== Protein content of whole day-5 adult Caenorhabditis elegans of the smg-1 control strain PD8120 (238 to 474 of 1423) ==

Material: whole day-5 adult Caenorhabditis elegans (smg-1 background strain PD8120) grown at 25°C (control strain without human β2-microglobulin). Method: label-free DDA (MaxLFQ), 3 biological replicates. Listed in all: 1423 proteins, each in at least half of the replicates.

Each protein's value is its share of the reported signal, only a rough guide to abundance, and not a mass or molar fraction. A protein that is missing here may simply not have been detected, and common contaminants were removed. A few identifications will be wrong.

Rank	Gene	Accession	Protein name	Abundance (ppm)	Detected in
238	vha-14	P34462	V-type proton ATPase subunit D	930	3/3
239	F58F12.1	Q09544	ATP synthase subunit delta, mitochondrial	930	3/3
240	ril-1	O17694	RNAi-Induced Longevity	930	3/3
241	etfb-1	Q9TXI4	Electron transfer flavoprotein subunit beta	930	3/3
242	vig-1	H2KYR1	Hyaluronan/mRNA-binding protein domain-containing protein	920	3/3
243	rps-2	P51403	Small ribosomal subunit protein uS5	920	3/3
244	dlst-1	O45148	Dihydrolipoyllysine-residue succinyltransferase component of 2-oxoglutarate dehydrogenase complex, mitochondrial	920	3/3
245	idha-1	Q93714	Probable isocitrate dehydrogenase [NAD] subunit alpha, mitochondrial	920	3/3
246	idh-1	H9G2T4	Isocitrate dehydrogenase	920	3/3
247	CELE_ZK829.7	Q23624	Enoyl reductase (ER) domain-containing protein	920	3/3
248	pdha-1	P52899	Probable pyruvate dehydrogenase E1 component subunit alpha, mitochondrial	910	3/3
249	lmn-1	Q21443	Lamin-1	900	3/3
250	lbp-9	Q965W1	Fatty acid-binding protein homolog 9	900	3/3
251	lap-2	Q27245	Putative aminopeptidase W07G4.4	900	3/3
252	paic-1	Q10457	Probable multifunctional protein ADE2	890	3/3
253	fln-1	U4PBJ9	Calponin-homology (CH) domain-containing protein	890	3/3
254	fum-1	O17214	Probable fumarate hydratase, mitochondrial	890	3/3
255	unc-22	Q23551	Twitchin	890	3/3
256	ule-5	Q9XWT3	Uterine Lumin Expressed/locailized	880	3/3
257	pat-10	G5EF37	EF-hand domain-containing protein	880	3/3
258	vha-11	Q9XXU9	V-type proton ATPase subunit C	870	3/3
259	tald-1	Q966C7	Transaldolase	860	3/3
260	cysl-2	O45679	Bifunctional L-3-cyanoalanine synthase/cysteine synthase	850	3/3
261	rpl-35A	P49180	Large ribosomal subunit protein eL33	850	3/3
262	cct-6	P46550	T-complex protein 1 subunit zeta	850	3/3
263	egl-45	P34339	Eukaryotic translation initiation factor 3 subunit A	840	3/3
264	lec-5	G5EFI4	Galectin	840	3/3
265	fbp-1	G5EBJ7	Fructose-1,6-bisphosphatase isozyme 2	830	3/3
266	rplp-2.1	O01504	Large ribosomal subunit protein P2	830	3/3
267	oatr-1	Q18040	Probable ornithine aminotransferase, mitochondrial	830	3/3
268	fib-1	Q22053	rRNA 2'-O-methyltransferase fibrillarin	830	3/3
269	sars-1	Q18678	Probable serine--tRNA ligase, cytoplasmic	820	3/3
270	mbf-1	Q9XTV4	HTH cro/C1-type domain-containing protein	820	3/3
271	CELE_F44E5.1	Q9XU97	ATP synthase subunit e, mitochondrial	820	3/3
272	tsn-1	Q19328	Staphylococcal nuclease domain-containing protein 1	820	3/3
273	rpl-31	Q9U332	Large ribosomal subunit protein eL31	810	3/3
274	rpl-32	Q22716	60S ribosomal protein L32	810	3/3
275	paa-1	Q09543	Probable serine/threonine-protein phosphatase PP2A regulatory subunit	810	3/3
276	kat-1	Q22100	Acetyl-CoA acetyltransferase homolog, mitochondrial	800	3/3
277	pas-5	Q95008	Proteasome subunit alpha type-5	800	3/3
278	nmy-1	Q20641	Myosin-11	800	3/3
279	gdi-1	Q2V4S2	Rab GDP dissociation inhibitor	790	3/3
280	eef-1G	P54412	Probable elongation factor 1-gamma	770	3/3
281	rab-6.1	P34213	Ras-related protein rab-6.1	770	3/3
282	CELE_M142.5	A0A486WUL5	AD domain-containing protein	770	3/3
283	rpl-7	O01802	Large ribosomal subunit protein uL30	770	3/3
284	ech-6	P34559	Probable enoyl-CoA hydratase, mitochondrial	770	3/3
285	rps-27A	P37165	Ubiquitin-like protein 1-ribosomal protein eS31 fusion protein	770	3/3
286	ard-1	Q19102	3-hydroxyacyl-CoA dehydrogenase type-2	760	3/3
287	asp-6	O01530	Aspartic protease 6	760	3/3
288	B0250.5	Q9XTI0	Probable 3-hydroxyisobutyrate dehydrogenase, mitochondrial	760	3/3
289	kin-2	P30625	cAMP-dependent protein kinase regulatory subunit	760	3/3
290	cyn-1	P52009	Peptidyl-prolyl cis-trans isomerase 1	760	3/3
291	cox-6A	Q20779	Cytochrome c oxidase subunit 6A, mitochondrial	760	3/3
292	copb-2	Q20168	Probable coatomer subunit beta'	750	3/3
293	mpst-3	H9G340	thiosulfate sulfurtransferase	740	3/3
294	ctsa-1.1	P52717	Serine carboxypeptidase ctsa-1.1	740	3/3
295	pas-6	O44156	Proteasome subunit alpha type-1	740	3/3
296	unc-27	Q9GYF1	Troponin I 2	730	3/3
297	myo-5	Q21000	MYOsin heavy chain structural genes	730	3/3
298	cct-2	P47207	T-complex protein 1 subunit beta	730	3/3
299	pyc-1	O17732	Pyruvate carboxylase 1	720	3/3
300	rpn-10	O61742	26S proteasome non-ATPase regulatory subunit 4	720	3/3
301	nuo-5	Q9N4Y8	NADH-ubiquinone oxidoreductase 75 kDa subunit, mitochondrial	720	3/3
302	cct-5	P47209	T-complex protein 1 subunit epsilon	710	3/3
303	gpi-1	Q7K707	Glucose-6-phosphate isomerase	710	3/3
304	vit-4	P18947	Vitellogenin-4	710	3/3
305	ttr-48	Q23378	Transthyretin-like family protein	710	3/3
306	pyk-1	B7WNA0	Pyruvate kinase	710	3/3
307	pbs-1	Q966I8	Proteasome subunit beta type	700	3/3
308	enpl-1	Q22235	Endoplasmin homolog	700	3/3
309	isp-1	O44512	Cytochrome b-c1 complex subunit Rieske, mitochondrial	700	3/3
310	rpl-23A.1	P48162	Large ribosomal subunit protein uL23A	700	3/3
311	ipgm-1	G5EFZ1	2,3-bisphosphoglycerate-independent phosphoglycerate mutase	700	3/3
312	K02D10.1	P34492	Putative NipSnap protein K02D10.1	700	3/3
313	dars-1	Q03577	Aspartate--tRNA ligase, cytoplasmic	700	3/3
314	rpl-35	P34662	Large ribosomal subunit protein uL29	690	3/3
315	tba-7	O18154	Tubulin alpha chain	690	3/3
316	tba-1	H2L2E8	Tubulin alpha chain	690	3/3
317	rab-1	Q9UAQ6	RAB family	690	3/3
318	ucr-2.1	G5EDD1	Peptidase_M16 domain-containing protein	690	3/3
319	eat-6	P90735	Sodium/potassium-transporting ATPase subunit alpha	680	3/3
320	alh-9	P46562	Putative aldehyde dehydrogenase family 7 member A1 homolog	680	3/3
321	sec-24.1	Q19371	Protein transport protein Sec24C	670	3/3
322	perm-4	O44144	PERMeable eggshell	660	3/3
323	myo-1	P02567	Myosin-1	650	3/3
324	pud-2.1	G5EBF3	Up-regulated in Daf-2 domain-containing protein	650	3/3
325	rpn-1	Q9GZH5	26S proteasome non-ATPase regulatory subunit 2	650	3/3
326	pygl-1	Q9N5U1	Alpha-1,4 glucan phosphorylase	650	3/3
327	pas-7	Q09583	Proteasome subunit alpha type-3	650	3/3
328	hsp-4	P20163	Endoplasmic reticulum chaperone BiP homolog	650	3/3
329	glh-1	P34689	ATP-dependent RNA helicase glh-1	650	3/3
330	dlc-1	Q22799	Dynein light chain 1, cytoplasmic	640	3/3
331	CELE_W07E11.1	K8F7V7	glutamate synthase (NADH)	640	3/3
332	pam-1	Q4TT88	Puromycin-sensitive aminopeptidase	640	3/3
333	eif-3.j	Q9XWP7	Eukaryotic translation initiation factor 3 30 kDa subunit	640	3/3
334	zig-12	Q21465	Ig-like domain-containing protein	640	3/3
335	cct-4	P47208	T-complex protein 1 subunit delta	630	3/3
336	pas-1	O17586	Proteasome subunit alpha type-6	630	3/3
337	tufm-1	G5ECM6	Elongation factor Tu, mitochondrial	630	3/3
338	clec-63	O45444	C-type LECtin	630	3/3
339	myo-3	P12844	Myosin-3	630	3/3
340	hel-1	Q18212	Spliceosome RNA helicase DDX39B homolog	630	3/3
341	rpl-36A	P48166	Large ribosomal subunit protein eL42	630	3/3
342	nova-1	A0A4V0ILI5	K Homology domain-containing protein	620	3/3
343	C36A4.4	Q18493	Probable UDP-N-acetylglucosamine pyrophosphorylase	620	3/3
344	eif-6	O62106	Eukaryotic translation initiation factor 6	620	3/3
345	asb-2	Q19126	ATP synthase F(0) complex subunit B2, mitochondrial	620	3/3
346	unc-70	E0AHA7	Spectrin beta chain	610	3/3
347	phb-1	Q9BKU4	Mitochondrial prohibitin complex protein 1	610	3/3
348	cpi-2	G5ECM9	Cystatin cpi-2	610	3/3
349	F01G4.6	P40614	Phosphate carrier protein, mitochondrial	610	3/3
350	cth-2	P55216	Putative cystathionine gamma-lyase 2	610	3/3
351	rpl-37A	Q9U2A8	Large ribosomal subunit protein eL43	610	3/3
352	hsp-25	Q17849	SHSP domain-containing protein	610	3/3
353	sti-1	O16259	Stress-induced-phosphoprotein 1	610	3/3
354	erm-1	G5EBK3	Moesin/ezrin/radixin homolog 1	600	3/3
355	calu-1	G5EBH7	Reticulocalbin-3	600	3/3
356	F53E2.2	Q07750	Actin-depolymerizing factor 1, isoforms a/b	600	3/3
357	pdi-6	Q11067	Protein disulfide-isomerase A6 homolog	600	3/3
358	T20B12.7	P41847	Anamorsin homolog	600	3/3
359	sax-7	Q53U87	Neuroglian	590	3/3
360	ttr-41	Q86NH9	Transthyretin-like family protein	590	3/3
361	art-1	Q9N5Y2	Probable very-long-chain enoyl-CoA reductase art-1	590	3/3
362	srp-7	A9Z1L1	Serpin domain-containing protein	590	3/3
363	CELE_Y37E3.17	A0A486WWC6	Dimethylglycine dehydrogenase, mitochondrial	590	3/3
364	asp-5	O01532	Peptidase A1 domain-containing protein	590	3/3
365	kola-4	Q9XUT9	VWFA domain-containing protein	590	3/3
366	ears-1	Q23315	glutamate--tRNA ligase	590	3/3
367	osm-11	O45346	Notch ligand osm-11	580	3/3
368	imb-3	Q9N5V3	Importin N-terminal domain-containing protein	580	3/3
369	nasp-1	Q17886	Protein NASP homolog 1	580	3/3
370	pcn-1	O02115	Proliferating cell nuclear antigen	580	3/3
371	nasp-2	O17687	Tetratricopeptide SHNi-TPR domain-containing protein	580	3/3
372	rpn-5	Q19324	PCI domain-containing protein	580	3/3
373	ech-4	Q09603	Delta(3),Delta(2)-enoyl-CoA isomerase	580	3/3
374	phdh-1	O17626	D-3-phosphoglycerate dehydrogenase	570	3/3
375	rab-11.1	O01803	Ras-related protein rab-11.1	570	3/3
376	rpn-6.1	Q20938	Probable 26S proteasome regulatory subunit rpn-6.1	570	3/3
377	acdh-7	Q22781	Medium-chain specific acyl-CoA dehydrogenase, mitochondrial	570	3/3
378	C32F10.8	O01685	alanine transaminase	570	3/3
379	sod-2	P31161	Superoxide dismutase [Mn] 1, mitochondrial	570	3/3
380	rps-21	P49197	Small ribosomal subunit protein eS21	560	3/3
381	hpd-1	Q22633	4-hydroxyphenylpyruvate dioxygenase	560	3/3
382	rpl-27	P91914	Large ribosomal subunit protein eL27	560	3/3
383	C23G10.2	Q10121	RutC family protein C23G10.2	560	3/3
384	F09E5.3	Q19264	Putative deoxyribose-phosphate aldolase	560	3/3
385	CELE_R06C1.4	O62337	RRM domain-containing protein	560	3/3
386	acdh-3	O44549	Short/branched chain specific acyl-CoA dehydrogenase, mitochondrial	560	3/3
387	acaa-2	O45552	3-ketoacyl-CoA thiolase, mitochondrial	550	3/3
388	acdh-11	Q9XWZ2	Acyl-CoA dehydrogenase family member 11	550	3/3
389	myo-2	P12845	Myosin-2	550	3/3
390	chdp-1	P91027	Calponin homology domain-containing protein	550	3/3
391	atp-5	Q17763	ATP synthase subunit d, mitochondrial	550	3/3
392	srlf-7	Q18577	SXP/RAL-2 family protein Ani s 5-like cation-binding domain-containing protein	550	3/3
393	pud-1.2	G5EET8	Up-regulated in Daf-2 domain-containing protein	550	3/3
394	dylt-1	Q19416	DYnein Light chain (Tctex type)	550	2/3
395	cox-6b	Q9BL34	Cytochrome oxidase c subunit VIb	550	3/3
396	fasn-1	P91871	Fatty acid synthase	540	3/3
397	gpb-1	P17343	Guanine nucleotide-binding protein subunit beta-1	540	3/3
398	R53.4	Q22021	Putative ATP synthase subunit f, mitochondrial	540	3/3
399	rpt-4	O17071	Probable 26S proteasome regulatory subunit 10B	540	3/3
400	hadb-1	P34255	Probable 3-ketoacyl-CoA thiolase	540	3/3
401	ZK673.2	Q09629	Probable adenylate kinase isoenzyme ZK673.2	540	3/3
402	suca-1	P53588	Succinate--CoA ligase [ADP-forming] subunit beta, mitochondrial	540	3/3
403	lec-9	G5EC10	Galectin	540	3/3
404	mmcm-1	Q23381	Probable methylmalonyl-CoA mutase, mitochondrial	540	3/3
405	uba-1	Q27481	E1 ubiquitin-activating enzyme	540	3/3
406	gsr-1	Q93379	Glutathione reductase, mitochondrial	530	3/3
407	cmd-1	O16305	Calmodulin	530	3/3
408	pes-9	O18000	Peptidase M20 dimerisation domain-containing protein	530	3/3
409	mtch-1	H2KYJ5	Mitochondrial carrier	530	3/3
410	hex-1	Q22492	Beta-hexosaminidase A	530	3/3
411	daf-22	G5EDP2	Non-specific lipid-transfer protein-like 2	520	3/3
412	pbs-4	P91477	Proteasome subunit beta type-2	520	3/3
413	gld-1	Q17339	Female germline-specific tumor suppressor gld-1	520	3/3
414	sqv-4	Q19905	UDP-glucose 6-dehydrogenase	520	3/3
415	lec-4	Q18625	Galectin	520	3/3
416	abcf-2	G5EFG4	ABC transporter domain-containing protein	520	3/3
417	cri-3	Q21018	Conserved regulator of innate immunity protein 3	520	3/3
418	trap-4	Q9U238	Translocon-associated protein subunit delta	520	3/3
419	lap-1	P34629	Leucine aminopeptidase 1	520	3/3
420	tbca-1	Q95XR1	Tubulin-specific chaperone A	520	3/3
421	tcc-1	Q9GRZ9	Ribosome-binding protein 1	510	3/3
422	hsp-12.2	P34328	Heat shock protein Hsp-12.2	510	3/3
423	CELE_E04F6.8	Q19063	Cuticle protein	510	3/3
424	plin-1	A8WHP8	Perilipin-1 homolog	510	3/3
425	gars-1	Q10039	Glycine--tRNA ligase	510	3/3
426	rpn-3	Q04908	26S proteasome non-ATPase regulatory subunit 3	510	3/3
427	atic-1	Q95QQ4	Bifunctional purine biosynthesis protein ATIC	510	3/3
428	cand-1	G5ED41	Cullin-associated NEDD8-dissociated protein 1	510	3/3
429	CELE_Y105C5B.5	Q9U315	DUF4440 domain-containing protein	500	3/3
430	hip-1	G5EE04	STI1 domain-containing protein	500	3/3
431	pbs-6	P34286	Proteasome subunit beta type-1	500	3/3
432	B0272.3	P41938	Probable 3-hydroxyacyl-CoA dehydrogenase B0272.3	500	3/3
433	rmd-2	Q8MQB5	TPR_REGION domain-containing protein	500	3/3
434	arf-5	G5EFK4	ADP-ribosylation factor	500	3/3
435	gst-36	Q09607	Probable glutathione S-transferase gst-36	490	3/3
436	aars-2	O01541	Alanine--tRNA ligase, cytoplasmic	490	3/3
437	aprt-1	P91455	Adenine phosphoribosyltransferase	490	2/3
438	ubql-1	G5EFF7	Ubiquilin	490	3/3
439	hpo-19	O16521	NADH-cytochrome b5 reductase	490	3/3
440	rplp-2.2	Q9U1X9	Large ribosomal subunit protein P2	490	3/3
441	fubl-2	Q23487	K Homology domain-containing protein	490	3/3
442	rpn-9	Q22253	26S proteasome non-ATPase regulatory subunit 13	490	3/3
443	asg-2	Q18803	Probable ATP synthase subunit g 2, mitochondrial	490	3/3
444	cct-1	P41988	T-complex protein 1 subunit alpha	480	3/3
445	rho-1	Q22038	Ras-like GTP-binding protein rhoA	480	3/3
446	kars-1	Q22099	Lysine--tRNA ligase	480	3/3
447	C37C3.2	Q22918	Eukaryotic translation initiation factor 5	480	3/3
448	gsp-2	P48727	Serine/threonine-protein phosphatase PP1-beta	470	3/3
449	ruvb-1	O17607	RuvB-like 1	470	3/3
450	C39D10.7	Q18529	Chitin-binding type-2 domain-containing protein	470	3/3
451	tbh-1	Q9XTQ6	Tyramine beta-hydroxylase	470	3/3
452	dpt-1	G5ECW7	Dipeptidyl peptidase 3	470	3/3
453	dhs-28	Q21481	SCP2 domain-containing protein	470	3/3
454	cpr-6	P43510	Cathepsin B-like cysteine proteinase 6	470	3/3
455	fkb-6	O45418	peptidylprolyl isomerase	470	3/3
456	srp-6	G5EFH4	Serine or cysteine protease inhibitor	470	3/3
457	mai-2	O44441	ATPase inhibitor mai-2, mitochondrial	470	3/3
458	ret-1	G5EDI2	Reticulon-like protein	470	3/3
459	mrps-5	Q93425	Small ribosomal subunit protein uS5m	460	3/3
460	htz-1	Q27511	Histone H2A.V	460	3/3
461	mce-1	G5EEG4	Methylmalonyl-CoA epimerase, mitochondrial	460	3/3
462	cey-4	G5EDV3	CSD domain-containing protein	460	3/3
463	pas-3	Q9N599	Proteasome subunit alpha type-4	460	3/3
464	asp-4	Q21966	Aspartic protease 4	460	3/3
465	pmt-2	Q22993	Phosphoethanolamine N-methyltransferase 2	460	3/3
466	pas-2	Q27488	Proteasome subunit alpha type-2	460	3/3
467	ubc-13	Q95XX0	Ubiquitin-conjugating enzyme E2 13	460	3/3
468	ogdh-1	O61199	2-oxoglutarate dehydrogenase, mitochondrial	460	3/3
469	rpt-6	Q9XTT9	26S proteasome regulatory subunit 8	460	3/3
470	try-14	Q9GPA1	Peptidase S1 domain-containing protein	460	3/3
471	pgm-1	Q21742	phosphoglucomutase (alpha-D-glucose-1,6-bisphosphate-dependent)	450	3/3
472	mel-32	P50432	Serine hydroxymethyltransferase	450	3/3
473	ldp-1	Q9GZE9	Lipid droplet localized protein	450	3/3
474	ttr-47	O61977	Transthyretin-like family protein	450	3/3